Superoxide dismutase [Mn], mitochondrial (SOD2) in Cryptococcus neoformans [J9VWW9]

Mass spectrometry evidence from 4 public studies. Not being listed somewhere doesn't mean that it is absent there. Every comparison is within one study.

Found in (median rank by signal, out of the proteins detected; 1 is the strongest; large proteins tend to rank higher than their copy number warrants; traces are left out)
  cultured cells | no. 320 of 2700 (3 studies, 57 to 400)

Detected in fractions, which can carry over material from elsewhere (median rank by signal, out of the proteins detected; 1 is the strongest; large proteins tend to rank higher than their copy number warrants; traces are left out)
  cultured cells, cytoplasm | no. 61 of 820 (1 study)

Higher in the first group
  DMEM at 37°C and 5% CO2 vs YPD at 30°C, wild type [Cryptococcus neoformans KN99 cells]: 2.7-fold (n=4)